Arabidopsis thaliana seeds 26 hours compared with 6 hours after imbibition

Arabidopsis thaliana Col-0 seeds were sampled 6 and 26 hours after imbibition. Over this interval the germinating seed resumes growth-related protein synthesis and approaches testa rupture. Total protein from whole seeds was measured by label-free LC-MS.

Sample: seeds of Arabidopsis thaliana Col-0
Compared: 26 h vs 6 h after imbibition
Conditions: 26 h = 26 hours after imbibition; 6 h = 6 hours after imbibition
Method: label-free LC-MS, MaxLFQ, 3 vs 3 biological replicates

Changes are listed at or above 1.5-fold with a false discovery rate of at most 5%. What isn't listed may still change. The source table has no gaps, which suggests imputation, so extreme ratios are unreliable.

Of 1444 proteins compared, 137 were higher and 59 lower in “26 h” than in “6 h”.

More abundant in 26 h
Protein DUF642 L-GALACTONO-1,4-LACTONE-RESPONSIVE GENE 2 (DGR2) [Q94F20]: 19-fold, 3/3 agree, q=0.0001; Beta-glucosidase 23 (BGLU23) [Q9SR37]: 17-fold, 3/3 agree, q=0.0001; 60S ribosomal protein L4-2 (AT5G02870) [F4KDU5]: 16-fold, 3/3 agree, q=0.0002; Cathepsin B-like protease 3 (CATHB3) [Q94K85]: 12-fold, 3/3 agree, q=0.0003; ARM repeat superfamily protein (At3g62530) [Q94K48]: 12-fold, 3/3 agree, q=0.001; rRNA 2'-O-methyltransferase fibrillarin 2 (FIB2) [Q94AH9]: 12-fold, 3/3 agree, q=0.0005; Thiol protease aleurain-like (AT3G45310) [F4J5J9]: 11-fold, 3/3 agree, q=0.001; Small ribosomal subunit protein uS10y (RPS20B) [Q9STY6]: 11-fold, 3/3 agree, q=0.0002; Nascent polypeptide-associated complex subunit alpha-like protein 4 (AT4G10480) [A8MQP6]: 10-fold, 3/3 agree, q=0.0004; Large ribosomal subunit protein eL18x (RPL18C) [Q940B0]: 9.8-fold, 3/3 agree, q=0.03; Large ribosomal subunit protein eL34y (RPL34B) [Q9FE65]: 8.6-fold, 3/3 agree, q=0.0004; Aminopeptidase M1 (APM1) [Q8VZH2]: 7.7-fold, 3/3 agree, q=0.03; Uncharacterized protein T8G24.2 (ATHA2-1) [Q9C6U3]: 7.6-fold, 3/3 agree, q=0.0005; Glycolate oxidase 2 (GLO2) [Q9LRS0]: 7.4-fold, 3/3 agree, q=0.001; Small ribosomal subunit protein RACK1y (RACK1B) [Q9C4Z6]: 7.1-fold, 3/3 agree, q=0.0005; S-adenosylmethionine synthase 4 (METK4) [Q9LUT2]: 6.9-fold, 3/3 agree, q=0.0003; Small ribosomal subunit protein eS1y (RPS3AB) [Q42262]: 6.9-fold, 3/3 agree, q=0.002; Nucleosome assembly protein 1 (AT4G26110) [B3H684]: 6.9-fold, 3/3 agree, q=0.001; NAP1-related protein 2 (NRP2) [Q8LC68]: 6.8-fold, 3/3 agree, q=0.008.
Nucleosome assembly protein 1 (AT2G19480) [F4ISI7]: 6.6-fold, 3/3 agree, q=0.01; La protein 1 (LA1) [Q93ZV7]: 6.5-fold, 3/3 agree, q=0.002; Chaperonin CPN60-like 1, mitochondrial (AT2G33210) [F4IVR2]: 6.2-fold, 3/3 agree, q=0.004; Pyridoxal 5'-phosphate synthase subunit PDX1.1 (PDX11) [O80448]: 6.1-fold, 3/3 agree, q=0.01; Tubulin alpha-4 chain (TUBA4) [Q0WV25]: 5.9-fold, 3/3 agree, q=0.002; Expansin-A2 (EXPA2) [Q38866]: 5.9-fold, 3/3 agree, q=0.03; Abscisic acid receptor PYR1 (PYR1) [O49686]: 5.5-fold, 3/3 agree, q=0.001; Glyceraldehyde-3-phosphate dehydrogenase GAPCP1, chloroplastic (GAPCP1) [Q9SAJ6]: 5.5-fold, 3/3 agree, q=0.003; N-terminal acetyltransferase A complex auxiliary subunit NAA15 (NAA15) [Q8VZM1]: 5.5-fold, 3/3 agree, q=0.002; ATP-dependent Clp protease proteolytic subunit-related protein 4, chloroplastic (CLPR4) [Q8LB10]: 5.4-fold, 3/3 agree, q=0.003; YTH domain-containing family protein (ECT2) [F4JDC2]: 5.3-fold, 3/3 agree, q=0.002; Glycine dehydrogenase (decarboxylating) 2, mitochondrial (GLDP2) [O80988]: 5.3-fold, 3/3 agree, q=0.001; S-adenosylmethionine synthase 2 (SAM2) [P17562]: 5.2-fold, 3/3 agree, q=0.01; Nucleolar protein 56 (NOP56) [Q9SGT7]: 5.1-fold, 3/3 agree, q=0.005; Heat shock 70 kDa protein 9, mitochondrial (HSP70-9) [Q8GUM2]: 5.1-fold, 3/3 agree, q=0.03; GDSL esterase/lipase At5g14450 (At5g14450) [Q9LY84]: 4.8-fold, 3/3 agree, q=0.004; Persulfide dioxygenase ETHE1 homolog, mitochondrial (GLY3) [Q9C8L4]: 4.7-fold, 3/3 agree, q=0.004; Aldose 1-epimerase (AT3G47800) [Q9STT3]: 4.5-fold, 3/3 agree, q=0.03; Citrate synthase 2, peroxisomal (CSY2) [Q9LXS6]: 4.5-fold, 3/3 agree, q=0.05.
L-ascorbate peroxidase S, chloroplastic/mitochondrial (AT4G08390) [F4JFY5]: 4.4-fold, 3/3 agree, q=0.02; Jacalin-related lectin 4 (JAL4) [Q9LQ31]: 4.3-fold, 3/3 agree, q=0.001; T-complex protein 1 subunit theta (CCT8) [Q94K05]: 4.1-fold, 3/3 agree, q=0.005; Small ribosomal subunit protein uS19x (RPS15D) [Q9FY64]: 4.1-fold, 3/3 agree, q=0.03; Phosphoenolpyruvate carboxykinase (ATP) 1 (PCK1) [Q9T074]: 4.1-fold, 3/3 agree, q=6e-06; Glutamine synthetase cytosolic isozyme 1-1 (GLN1-1) [Q56WN1]: 4-fold, 3/3 agree, q=0.03; Serine carboxypeptidase-like 35 (SCPL35) [Q9LEY1]: 3.8-fold, 3/3 agree, q=0.01; 40S ribosomal protein S25-4 (AT4G39200) [B3H4B6]: 3.8-fold, 3/3 agree, q=0.01; Heat shock protein 90-5, chloroplastic (HSP90-5) [Q9SIF2]: 3.7-fold, 3/3 agree, q=0.001; ATP sulfurylase 1, chloroplastic (APS1) [Q9LIK9]: 3.7-fold, 3/3 agree, q=0.02; At5g02050 (At5g02050) [Q9LZM6]: 3.5-fold, 3/3 agree, q=0.02; BIIDXI-like protein At5g11420 (At5g11420) [Q9LYE7]: 3.5-fold, 3/3 agree, q=0.02; Large ribosomal subunit protein uL13z (RPL13AA) [Q9SFU1]: 3.5-fold, 3/3 agree, q=0.04; Aspartate aminotransferase, mitochondrial (ASP1) [P46643]: 3.5-fold, 3/3 agree, q=0.0002; UMP-CMP kinase 3 (UMK3) [O04905]: 3.4-fold, 3/3 agree, q=0.02; Acyl-coenzyme A oxidase 2, peroxisomal (ACX2) [O65201]: 3.3-fold, 3/3 agree, q=0.02; Fructose-1,6-bisphosphatase, cytosolic (CYFBP) [Q9MA79]: 3.3-fold, 3/3 agree, q=0.01; Nucleolin 1 (NUCL1) [Q9FVQ1]: 3.3-fold, 3/3 agree, q=0.02; ARM repeat superfamily protein (KETCH1) [Q93VS8]: 3.2-fold, 3/3 agree, q=0.01.
Tubulin beta-3 chain (TUBB3) [Q9ASR0]: 3.2-fold, 3/3 agree, q=0.001; Eukaryotic translation initiation factor 4B3 (EIF4B3) [Q9SZP8]: 3.1-fold, 3/3 agree, q=0.01; Isocitrate lyase (ICL) [P28297]: 3.1-fold, 3/3 agree, q=4e-05; Elongation factor Ts, mitochondrial (EFTS) [Q5XF75]: 3-fold, 3/3 agree, q=0.02; Probable beta-D-xylosidase 7 (BXL7) [Q9SGZ5]: 3-fold, 3/3 agree, q=0.05; Peroxisomal fatty acid beta-oxidation multifunctional protein MFP2 (MFP2) [Q9ZPI5]: 2.9-fold, 3/3 agree, q=7e-05; Alpha/beta-Hydrolases superfamily protein (MAB16.20) [F4K2Y3]: 2.8-fold, 3/3 agree, q=0.02; Sterol carrier protein 2 (SCP2) [Q9FMN0]: 2.8-fold, 3/3 agree, q=6e-05; Chaperonin 60 subunit beta 1, chloroplastic (CPN60B1) [P21240]: 2.6-fold, 3/3 agree, q=0.0002; 26S proteasome non-ATPase regulatory subunit 13 homolog B (RPN9B) [Q8GYA6]: 2.6-fold, 3/3 agree, q=0.02; Inactive GDSL esterase/lipase-like protein 23 (GLL23) [Q8W4H8]: 2.6-fold, 3/3 agree, q=0.01; Large ribosomal subunit protein eL36y (RPL36B) [Q9M352]: 2.6-fold, 3/3 agree, q=0.03; Heat shock protein 90-6, mitochondrial (HSP90-6) [F4JFN3]: 2.5-fold, 3/3 agree, q=0.005; Serine hydroxymethyltransferase 1, mitochondrial (SHM1) [Q9SZJ5]: 2.5-fold, 3/3 agree, q=0.03; 3-isopropylmalate dehydratase small subunit 1 (SSU1) [Q9ZW85]: 2.5-fold, 3/3 agree, q=0.02; Large ribosomal subunit protein eL15y (RPL15B) [Q8VYF1]: 2.4-fold, 3/3 agree, q=0.001; Ketol-acid reductoisomerase, chloroplastic (At3g58610) [Q05758]: 2.4-fold, 3/3 agree, q=0.0003; Chaperonin 60 subunit alpha 1, chloroplastic (CPN60A1) [P21238]: 2.4-fold, 3/3 agree, q=0.0002; At1g10590/F20B24_1 (At1g10590) [Q93W05]: 2.4-fold, 3/3 agree, q=0.05.
Carbamoyl phosphate synthase arginine-specific large chain, chloroplastic (CARB) [Q42601]: 2.4-fold, 3/3 agree, q=0.04; Aspartate aminotransferase 3, chloroplastic (ASP3) [P46644]: 2.3-fold, 3/3 agree, q=0.02; Glutathione S-transferase F9 (GSTF9) [O80852]: 2.3-fold, 3/3 agree, q=0.0002; Large ribosomal subunit protein eL6z (RPL6A) [Q9FZ76]: 2.3-fold, 3/3 agree, q=0.02; Large ribosomal subunit protein uL3z (ARP1) [P17094]: 2.3-fold, 3/3 agree, q=8e-05; Eukaryotic translation initiation factor 3 subunit A (TIF3A1) [Q9LD55]: 2.2-fold, 3/3 agree, q=0.004; Glycine-rich RNA-binding protein 2, mitochondrial (AT4G13850) [A8MSB9]: 2.2-fold, 3/3 agree, q=0.0005; Large ribosomal subunit protein eL19x (RPL19A) [Q9SRX2]: 2.2-fold, 3/3 agree, q=0.0005; Chaperonin CPN60, mitochondrial (CPN60) [P29197]: 2.2-fold, 3/3 agree, q=0.0003; Small ribosomal subunit protein uS5y/uS5u/uS5v (RPS2B) [Q93VB8]: 2.2-fold, 3/3 agree, q=0.01; 60S ribosomal protein L27-3 (AT4G15000) [A8MS28]: 2.1-fold, 3/3 agree, q=0.001; Small ribosomal subunit protein uS17z (RPS11A) [P16181]: 2.1-fold, 3/3 agree, q=0.0001; Aconitate hydratase 3, mitochondrial (ACO3) [Q9SIB9]: 2.1-fold, 3/3 agree, q=0.0001; Large ribosomal subunit protein uL16z (RPL10A) [Q93VT9]: 2.1-fold, 3/3 agree, q=0.002; Large ribosomal subunit protein uL24z (RPL26A) [P51414]: 2-fold, 3/3 agree, q=0.004; Polyadenylate-binding protein 2 (PAB2) [P42731]: 2-fold, 3/3 agree, q=0.02; Large ribosomal subunit protein eL6y (RPL6B) [Q9C9C6]: 2-fold, 3/3 agree, q=0.001; Malate synthase (MLS) [Q9LZC3]: 2-fold, 3/3 agree, q=2e-05; Large ribosomal subunit protein eL20y (RPL18AB) [P51418]: 2-fold, 3/3 agree, q=0.001.
Eukaryotic translation initiation factor 3 subunit I (TIF3I1) [Q38884]: 2-fold, 3/3 agree, q=0.02; Large ribosomal subunit protein uL15x (RPL27AC) [P49637]: 2-fold, 3/3 agree, q=0.0007; Small ribosomal subunit protein eS6y (RPS6B) [P51430]: 1.9-fold, 3/3 agree, q=0.001; 60S ribosomal protein L23 (AT3G04400) [F4J3P1]: 1.9-fold, 3/3 agree, q=0.0002; Large ribosomal subunit protein eL32z (RPL32A) [P49211]: 1.9-fold, 3/3 agree, q=0.0005; Small ribosomal subunit protein eS10x (RPS10C) [Q9LTF2]: 1.9-fold, 3/3 agree, q=0.02; 10 kDa chaperonin, mitochondrial (CPN10) [P34893]: 1.9-fold, 3/3 agree, q=0.03; Clathrin heavy chain 1 (CHC1) [Q0WNJ6]: 1.9-fold, 3/3 agree, q=0.03; Large ribosomal subunit protein eL24y (RPL24B) [P38666]: 1.9-fold, 3/3 agree, q=0.0008; Eukaryotic translation initiation factor 3 subunit C (TIF3C1) [O49160]: 1.9-fold, 3/3 agree, q=0.01; Large ribosomal subunit protein uL2z (RPL8A) [P46286]: 1.8-fold, 3/3 agree, q=0.002; Large ribosomal subunit protein uL4z (RPL4A) [Q9SF40]: 1.8-fold, 3/3 agree, q=0.0002; Large ribosomal subunit protein eL8y (RPL7AB) [Q9LZH9]: 1.8-fold, 3/3 agree, q=0.05; Large ribosomal subunit protein uL2x (RPL8C) [Q42064]: 1.8-fold, 3/3 agree, q=0.0004; Threonine synthase 1, chloroplastic (TS1) [Q9S7B5]: 1.8-fold, 3/3 agree, q=0.02; T-complex protein 1 subunit delta (CCT4) [Q9LV21]: 1.8-fold, 3/3 agree, q=0.005; Small ribosomal subunit protein uS13z/uS13y/uS13x (RPS18A) [P34788]: 1.8-fold, 3/3 agree, q=0.005; Small ribosomal subunit protein eS1z (RPS3AA) [Q9CAV0]: 1.8-fold, 3/3 agree, q=0.002; 60S ribosomal protein L13 (AT3G49010) [B9DGA4]: 1.7-fold, 3/3 agree, q=0.0002.
Small ribosomal subunit protein eS26x (RPS26C) [Q9LYK9]: 1.7-fold, 3/3 agree, q=0.02; Large ribosomal subunit protein uL11y (RPL12B) [Q9LFH5]: 1.7-fold, 3/3 agree, q=0.007; Large ribosomal subunit protein uL1z (RPL10AA) [Q8VZB9]: 1.7-fold, 3/3 agree, q=0.02; Pyruvate dehydrogenase E1 component subunit beta-1, mitochondrial (PDH2) [Q38799]: 1.7-fold, 3/3 agree, q=0.02; Large ribosomal subunit protein eL8z (RPL7AA) [P49692]: 1.7-fold, 3/3 agree, q=0.0002; 60S ribosomal protein L23a-2 (AT3G55280) [A8MS83]: 1.7-fold, 3/3 agree, q=0.05; Large ribosomal subunit protein eL18y (RPL18B) [P42791]: 1.7-fold, 3/3 agree, q=0.003; Small ribosomal subunit protein uS15z (RPS13A) [P59223]: 1.7-fold, 3/3 agree, q=0.004; Small ribosomal subunit protein uS4z (RPS9B) [Q9LXG1]: 1.7-fold, 3/3 agree, q=0.002; Small ribosomal subunit protein eS4z (RPS4A) [Q93VH9]: 1.7-fold, 3/3 agree, q=0.0005; Small ribosomal subunit protein uS12y (RPS23B) [P49201]: 1.7-fold, 3/3 agree, q=0.02; Large ribosomal subunit protein eL28z (RPL28A) [O82204]: 1.7-fold, 3/3 agree, q=0.005; Catalase-2 (CAT2) [P25819]: 1.6-fold, 3/3 agree, q=0.0006; Large ribosomal subunit protein eL30x (RPL30C) [Q9LSA3]: 1.6-fold, 3/3 agree, q=0.006; Small ribosomal subunit protein eS12z (RPS12A) [Q9S9P1]: 1.6-fold, 3/3 agree, q=0.003; 20 kDa chaperonin, chloroplastic (CPN20) [O65282]: 1.6-fold, 3/3 agree, q=0.01; Small ribosomal subunit protein eS8z (RPS8A) [Q93VG5]: 1.6-fold, 3/3 agree, q=0.0005; Small ribosomal subunit protein uS5x (RPS2C) [P49688]: 1.6-fold, 3/3 agree, q=0.02; Small ribosomal subunit protein uS3z (RPS3A) [Q9SIP7]: 1.6-fold, 3/3 agree, q=0.02.
Small ribosomal subunit protein eS7x (RPS7C) [Q8LD03]: 1.6-fold, 3/3 agree, q=0.0006; Small ribosomal subunit protein uS8z/uS8w (RPS15AA) [P42798]: 1.6-fold, 3/3 agree, q=0.01; Pyruvate, phosphate dikinase 1, chloroplastic (PPDK) [O23404]: 1.6-fold, 3/3 agree, q=0.001; Large ribosomal subunit protein uL30y (RPL7B) [P60040]: 1.5-fold, 3/3 agree, q=0.02.

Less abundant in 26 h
Probable quinone oxidoreductase (At5g61510) [A1L4Y4]: 23-fold, 3/3 agree, q=0.01; 2-Cys peroxiredoxin BAS1-like, chloroplastic (At5g06290) [Q9C5R8]: 9.1-fold, 3/3 agree, q=0.03; Cysteine proteinase inhibitor 5 (CYS5) [Q41916]: 5.6-fold, 3/3 agree, q=0.006; Gamma carbonic anhydrase 2, mitochondrial (GAMMACA2) [Q9C6B3]: 4.8-fold, 3/3 agree, q=0.04; Probable xyloglucan endotransglucosylase/hydrolase protein 25 (XTH25) [Q38907]: 4.8-fold, 3/3 agree, q=6e-06; Heat shock 70 kDa protein BIP2 (BIP2) [Q39043]: 4.6-fold, 3/3 agree, q=0.004; Glutathione S-transferase T1 (GSTT1) [Q9ZRT5]: 4.3-fold, 3/3 agree, q=0.04; Peroxidase 45 (PER45) [Q96522]: 3.6-fold, 3/3 agree, q=0.02; Probable ribose-5-phosphate isomerase 3, chloroplastic (RPI3) [Q9S726]: 3.6-fold, 3/3 agree, q=0.003; Em-like protein GEA1 (EM1) [Q07187]: 3.3-fold, 3/3 agree, q=0.0005; At4g25580/M7J2_50 (At4g25580) [Q8RY15]: 3.2-fold, 3/3 agree, q=0.0002; Inositol-3-phosphate synthase isozyme 2 (IPS2) [Q38862]: 3.1-fold, 3/3 agree, q=0.01; Glucose-6-phosphate isomerase 1, chloroplastic (PGI1) [Q8H103]: 2.8-fold, 3/3 agree, q=0.03; Protein DJ-1 homolog A (DJ1A) [Q9FPF0]: 2.8-fold, 3/3 agree, q=0.02; Late embryogenesis abundant protein 32 (ECP31) [Q9LJ95]: 2.7-fold, 3/3 agree, q=8e-05; Glycine-rich protein family (MJE4.15) [Q9FJS3]: 2.6-fold, 3/3 agree, q=0.004; Protein NUCLEAR FUSION DEFECTIVE 2 (NFD2) [Q9FYL8]: 2.5-fold, 3/3 agree, q=0.04.
Polyadenylate-binding protein RBP45B (RBP45B) [Q9SAB3]: 2.5-fold, 3/3 agree, q=0.03; Late embryogenesis abundant (LEA) protein (AP22.17) [F4JQF1]: 2.4-fold, 3/3 agree, q=0.001; Late embryogenesis abundant protein 31 (RAB28) [Q9LJ97]: 2.4-fold, 3/3 agree, q=0.002; Late embryogenesis abundant protein 46 (LEA46) [Q9FG31]: 2.3-fold, 3/3 agree, q=0.001; Fasciclin-like arabinogalactan protein 8 (FLA8) [O22126]: 2.1-fold, 3/3 agree, q=0.003; Subtilisin-like protease SBT1.4 (SBT1.4) [Q9LVJ1]: 2-fold, 3/3 agree, q=0.01; 2S seed storage protein 2 (AT2S2) [P15458]: 2-fold, 3/3 agree, q=0.0009; Em-like protein GEA6 (EM6) [Q02973]: 2-fold, 3/3 agree, q=8e-05; Jacalin-related lectin 36 (JAL36) [Q9LIF8]: 1.9-fold, 3/3 agree, q=0.0002; Large ribosomal subunit protein P2z (RPP2A) [P51407]: 1.9-fold, 3/3 agree, q=0.03; Transketolase-2, chloroplastic (TKL-2) [F4IW47]: 1.8-fold, 3/3 agree, q=0.02; 2-Cys peroxiredoxin BAS1, chloroplastic (BAS1) [Q96291]: 1.8-fold, 3/3 agree, q=0.009; Beta-galactosidase 3 (BGAL3) [Q9SCV9]: 1.7-fold, 3/3 agree, q=0.02; Peroxiredoxin-2E, chloroplastic (PRXIIE) [Q949U7]: 1.7-fold, 3/3 agree, q=0.0007; DNA repair RAD52-like protein 2, chloroplastic (RAD52-2) [Q9FIJ4]: 1.7-fold, 3/3 agree, q=0.01; Chloroplast envelope quinone oxidoreductase homolog (CEQORH) [Q9SV68]: 1.7-fold, 3/3 agree, q=0.0004; Dehydrin Rab18 (AT5G66400) [F4K0K7]: 1.7-fold, 3/3 agree, q=0.001.
Fasciclin-like arabinogalactan protein 1 (FLA1) [Q9FM65]: 1.7-fold, 3/3 agree, q=0.002; AT1G76160 protein (SKS5) [Q9SGR6]: 1.7-fold, 3/3 agree, q=0.04; Dihydropyrimidine dehydrogenase (NADP(+)), chloroplastic (PYD1) [Q9LVI9]: 1.6-fold, 3/3 agree, q=0.001; Probable inactive nicotinamidase At3g16190 (At3g16190) [Q93Z51]: 1.6-fold, 3/3 agree, q=0.03; Putative transferase At4g12130, mitochondrial (At4g12130) [Q8L733]: 1.6-fold, 3/3 agree, q=0.04; AIG2-like protein A (AIG2LA) [Q9FIX2]: 1.6-fold, 3/3 agree, q=0.002; Dihydrolipoyllysine-residue acetyltransferase component 4 of pyruvate dehydrogenase complex, chloroplastic (LTA2) [Q9SQI8]: 1.6-fold, 3/3 agree, q=0.02; Outer envelope pore protein 16-2, chloroplastic (OEP162) [Q0WMZ5]: 1.6-fold, 3/3 agree, q=0.03; Late embryogenesis abundant protein (LEA) family protein (At3g17520) [F4J573]: 1.6-fold, 3/3 agree, q=0.0004; Glutathione S-transferase U5 (GSTU5) [P46421]: 1.6-fold, 3/3 agree, q=0.02; Late embryogenesis abundant protein 29 (LEA29) [Q9LW12]: 1.6-fold, 3/3 agree, q=0.0002; 14-3-3-like protein GF14 kappa (AT5G65430) [F4KHY7]: 1.6-fold, 3/3 agree, q=0.01; Late embryogenesis abundant domain-containing protein / LEA domain-containing protein (LEA25) [Q9SIN3]: 1.6-fold, 3/3 agree, q=0.0002; Vacuolar-processing enzyme beta-isozyme (bVPE) [Q39044]: 1.6-fold, 3/3 agree, q=0.01; Beta-glucosidase 19 (BGLU19) [Q9LIF9]: 1.5-fold, 3/3 agree, q=0.0001; Phosphoglycerate kinase 1, chloroplastic (PGK1) [Q9LD57]: 1.5-fold, 3/3 agree, q=0.0005; Ferritin-2, chloroplastic (FER2) [Q9SRL5]: 1.5-fold, 3/3 agree, q=0.01.
Superoxide dismutase [Mn] 2, mitochondrial (MSD2) [Q9LYK8]: 1.5-fold, 3/3 agree, q=0.0005; Peptide methionine sulfoxide reductase A4, chloroplastic (MSR4) [P54150]: 1.5-fold, 3/3 agree, q=0.04; Protein disulfide isomerase-like 1-1 (PDIL1-1) [Q9XI01]: 1.5-fold, 3/3 agree, q=0.0002; Ribulose bisphosphate carboxylase small subunit 1A, chloroplastic (RBCS-1A) [P10795]: 1.5-fold, 3/3 agree, q=0.009; Oil body-associated protein 2A (OBAP2A) [Q941A4]: 1.5-fold, 3/3 agree, q=0.0003; Phosphoribulokinase, chloroplastic (At1g32060) [P25697]: 1.5-fold, 3/3 agree, q=0.02; At5g01670 (At5g01670) [Q8GXW0]: 1.5-fold, 3/3 agree, q=0.0004; Heat shock 70 kDa protein 5 (HSP70-5) [Q9S9N1]: 1.5-fold, 3/3 agree, q=0.0001.

Most cytosolic ribosomal proteins rise, along with fibrillarin, La protein, nucleosome assembly proteins and the nascent-polypeptide-associated complex. Together they point to renewed ribosome biogenesis and translation. The ABA receptor PYR1 and expansin A2 also increase, while several LEA and Em proteins begin to decline.